## rpl27a Large ribosomal subunit protein uL15, Danio rerio

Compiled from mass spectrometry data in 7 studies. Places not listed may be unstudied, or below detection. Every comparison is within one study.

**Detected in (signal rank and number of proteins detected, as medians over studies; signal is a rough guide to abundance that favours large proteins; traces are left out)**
  PAC2 cells | no. 280 of 6400 (1 study)
  liver | no. 270 of 5200 (1 study)
  embryo | no. 350 of 1500 (1 study)
  medulla oblongata | no. 340 of 580 (1 study)
  telencephalon | no. 380 of 700 (1 study)
  testis | no. 550 of 1100 (1 study)
  sperm | no. 1100 of 4700 (1 study)

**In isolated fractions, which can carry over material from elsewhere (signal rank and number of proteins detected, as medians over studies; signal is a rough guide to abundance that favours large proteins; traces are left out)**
  lens, cortex | no. 280 of 1600 (1 study)

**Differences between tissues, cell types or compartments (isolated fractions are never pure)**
  lens nucleus vs lens cortex [lens of adult wild-type AB zebrafish]: 2.8× lower (n=3)